Title: Terminal nucleotidyltransferase 5A (TENT5A) in Homo sapiens

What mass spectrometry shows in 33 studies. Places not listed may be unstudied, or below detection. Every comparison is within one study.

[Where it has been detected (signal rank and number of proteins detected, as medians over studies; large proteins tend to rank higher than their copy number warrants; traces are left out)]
chorionic villi	rank 310 of 1500 (1 study)
placental villi	rank 1200 of 3200 (1 study)
articular chondrocytes	rank 2000 of 7200 (1 study)
decidua	rank 1100 of 1900 (1 study)
placental villi (Homo sapiens with Zika virus)	rank 1500 of 3200 (1 study)
BJ fibroblasts	rank 1400 of 2500 (1 study)
LP-1 cells	rank 3400 of 8100 (1 study)
HFFF-TERT fibroblasts (Homo sapiens with human cytomegalovirus)	rank 3000 of 5800 (1 study)
mesenchymal stem cells	rank 3800 of 6800 (1 study)
dermal fibroblasts	rank 4100 of 6200 (2 studies, 3700 to 4500)
HPAC cells	rank 4100 of 6100 (1 study)
OV231 cells	rank 4500 of 7200 (1 study)
pancreatic islets	rank 4500 of 6900 (1 study)
HepG2 cells	rank 5000 of 8200 (1 study)
22Rv1 cells	rank 5000 of 7300 (1 study)
colorectal tumor	rank 6000 of 10000 (1 study)
lentoid bodies	rank 6000 of 8700 (1 study)
NCI-H660 cells	rank 6400 of 9500 (1 study)

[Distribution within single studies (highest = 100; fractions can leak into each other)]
BT-549 cells 100, HCC1569 cells 20, MCF7 cells 19, SK-BR-3 cells 19, down to LCC2 cells 13
BT-549 cells 100, MDA-MB-453 cells 23, HCC2157 cells 20, HCC1937 cells 19, down to MDA-MB-468 cells 14

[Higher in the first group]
human A549 cells; influenza A virus infection (18 h) vs mock: 1.9x (n=3)
human A549 lung epithelial cells carrying an ISG15-promoter Renilla reporter (AIR cells); IFN-beta deltaS13 10x vs mock: 3.3x (n=3)
subcellular fractions of human fibroblast cells; Sendai virus infection vs uninfected: 2.3x (n=3)
human fibroblast cells; Sendai virus (4 h) vs uninfected: 1.8x (n=2)
human fibroblast cells; Sendai virus (6 h) vs uninfected: 2.7x (n=2)
human fibroblast cells; Sendai virus (8 h) vs uninfected: 3.1x (n=2)
human HFFF-TERT fibroblasts; MG132 (from 2 h after infection) vs no MG132, in vaccinia virus infection at 12 h: 3.3x (n=3)
human HFFF-TERT telomerase-immortalised foreskin fibroblasts; MVA infection with cytosine arabinoside (18 h) vs mock-infected: 1.5x (n=2)
human HFFF-TERT telomerase-immortalised foreskin fibroblasts; heat-inactivated MVA (18 h) vs mock-infected: 4.4x (n=2)
proliferative early-passage human IMR90 lung fibroblasts; Inflachromene (5 days) vs untreated: 1.8x (n=3)
human IMR90 lung fibroblasts; 8 uM Bortezomib (4 h) vs untreated, proliferative cells: 1.6x (n=4)
in vitro differentiated human SGBS adipocytes; 10 µM TBBPA vs DMSO (8 days): 1.6x (n=4)
PMA-differentiated human THP-1 macrophages; MVA infection (12 h) vs mock-infected (12 h): 2.5x (n=2)
PMA-differentiated human THP-1 macrophages; MVA infection with cytosine arabinoside (12 h) vs mock-infected (12 h): 3.2x (n=2)
PMA-differentiated human THP-1 macrophages; heat-inactivated MVA (12 h) vs mock-infected (12 h): 4.7x (n=2)
human TOV-112D ovarian cancer cells treated with transfection reagent; tRNALeu(TAA) transfection vs no tRNA, both with 100 nM camptothecin: 2.9x (n=3)

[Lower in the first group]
human ASC/TERT1 adipose-derived mesenchymal stem cells carrying an empty vector; osteogenic induction for 14 days vs growth medium (day 0), mock control cells: 2.8x (n=3)
human IMR90 lung fibroblasts; replicative senescence vs proliferative: quantified only in Proliferative (n=4)
human IMR90 lung fibroblasts; replicative senescence vs proliferative, both treated with 8 uM Bortezomib for 4 h: quantified only in Prolif. + Bortezomib (n=4)
human induced pluripotent stem cells 201B7 vs human dermal fibroblasts HDF1388 in culture; iPSC 201B7 vs parental dermal fibroblasts: quantified only in Fibroblasts (n=3)
early-stage non-small cell lung cancer tumours; squamous cell carcinoma vs adenocarcinoma: 1.3x (n=32)
human NCI-H1944 lung adenocarcinoma cells; IFN-γ (48 h) vs no IFN-γ, both with negative control siRNA: 1.6x (n=3)
human OV231 ovarian cancer cells; wheldone (1 µM, 24 h) vs DMSO: 1.7x (n=3)
human PC3 cells; compound T (48 h) vs DMSO: 1.8x (n=3)

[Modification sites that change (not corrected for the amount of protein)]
K184 GlyGly(K) remnant of ubiquitin and ISG15 conjugation (Q96IP4): lipid droplets isolated from oleic acid-treated, Mycobacterium tuberculosis-infected human THP-1 macrophages; ISG15 knockdown vs control: 3.6x lower (n=3)
K190 GlyGly(K) remnant of ubiquitin and ISG15 conjugation (Q96IP4): lipid droplets isolated from oleic acid-treated, Mycobacterium tuberculosis-infected human THP-1 macrophages; ISG15 knockdown vs control: quantified only in Control (n=3)